Title: MTOR (Serine/threonine-protein kinase mTOR), Bos taurus

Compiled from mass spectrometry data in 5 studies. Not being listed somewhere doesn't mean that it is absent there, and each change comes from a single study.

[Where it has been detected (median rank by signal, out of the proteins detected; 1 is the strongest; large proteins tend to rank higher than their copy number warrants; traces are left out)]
kidney: rank 870 of 5200 (1 study)
granulosa cells: rank 1700 of 4100 (1 study)
anterior pituitary: rank 2100 of 3800 (1 study)
MDBK cells: rank 2000 of 3100 (1 study)
MDBK cells (Bos taurus with Caprine alphaherpesvirus 1): rank 2100 of 3100 (1 study)
arcuate nucleus: rank 2500 of 4300 (1 study)